Rho-related GTP-binding protein RhoG (RHOGL) in Gallus gallus

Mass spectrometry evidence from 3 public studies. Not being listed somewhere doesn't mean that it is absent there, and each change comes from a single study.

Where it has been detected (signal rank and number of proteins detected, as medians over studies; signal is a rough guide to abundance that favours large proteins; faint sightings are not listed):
  bursa of Fabricius (Gallus gallus with Reticuloendotheliosis virus); rank 2100 of 5600 (1 study)
  midbrain; rank 3900 of 5800 (1 study)

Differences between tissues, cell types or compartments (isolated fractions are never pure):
  Gallus gallus embryo cells | migrasomes (collagen) vs cell body | 1.9× higher (n=3)
  Gallus gallus embryo cells | migrasomes (trypsin) vs cell body | 1.7× higher (n=2)